## Sus scrofa WDR61 – WD repeat domain 61

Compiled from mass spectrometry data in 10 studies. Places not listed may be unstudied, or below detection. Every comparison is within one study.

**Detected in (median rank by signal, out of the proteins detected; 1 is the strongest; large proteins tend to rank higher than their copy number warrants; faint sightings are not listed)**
jejunum | #720 of 3500 (1 study)
peripheral blood mononuclear cells | #750 of 2800 (1 study)
stomach pylorus | #800 of 3000 (1 study)
granulosa cells | #1100 of 4300 (1 study)
liver | #2000 of 5600 (1 study)
proximal colon | #1700 of 3500 (1 study)
lung | #2000 of 4600 (1 study)
breast | #1500 of 2200 (1 study)
ileum | #2100 of 3300 (1 study)
left atrium | #2600 of 5200 (1 study)
right atrium | #2600 of 5200 (1 study)
right ventricle | #2700 of 5000 (1 study)
kidney | #2300 of 3300 (1 study)
left ventricle | #2900 of 5000 (1 study)
pituitary gland | #3500 of 6400 (1 study)
endometrium | #3300 of 5100 (1 study)